== C2H6orf52 tRNA selenocysteine-associated protein 1, Gallus gallus [A0A1D5NX87] ==

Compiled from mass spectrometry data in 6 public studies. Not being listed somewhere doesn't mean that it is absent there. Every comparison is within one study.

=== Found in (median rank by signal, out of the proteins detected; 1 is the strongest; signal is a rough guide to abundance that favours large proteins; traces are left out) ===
* chondrogenic micromass culture — #2300 of 5900 (1 study)
* midbrain — #2400 of 5800 (1 study)
* DT40 cells — #2800 of 5100 (2 studies, 2200 to 3400)
* liver — #3200 of 5300 (1 study)

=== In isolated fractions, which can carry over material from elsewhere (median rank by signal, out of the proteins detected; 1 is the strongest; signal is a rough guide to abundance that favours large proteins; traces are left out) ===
* DT40 cells, chromatin — #700 of 4200 (1 study)

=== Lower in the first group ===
* chondrogenic micromass cultures from chicken embryonic limb bud chondroprogenitor cells; day 15 vs day 1 of chondrogenic culture: 1.6x (n=3)

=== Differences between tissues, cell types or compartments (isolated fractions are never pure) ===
* Gallus gallus embryo cells; migrasomes (collagen) vs cell body: 1.9x lower (n=3)
* Gallus gallus embryo cells; migrasomes (trypsin) vs cell body: 1.8x lower (n=2)